Chlorocebus sabaeus SCARB2 (Scavenger receptor class B member 2)

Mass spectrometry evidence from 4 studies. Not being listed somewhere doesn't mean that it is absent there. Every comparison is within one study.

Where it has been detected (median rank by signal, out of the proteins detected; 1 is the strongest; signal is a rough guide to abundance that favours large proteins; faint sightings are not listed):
- COS-7 cells	#1400 of 7900 (1 study)
- Vero E6 cells	#1900 of 5100 (2 studies, 1800 to 2000)
- Vero E6 cells (Chlorocebus sabaeus with Severe acute respiratory syndrome coronavirus 2)	#2000 of 4400 (3 studies, 1200 to 2100)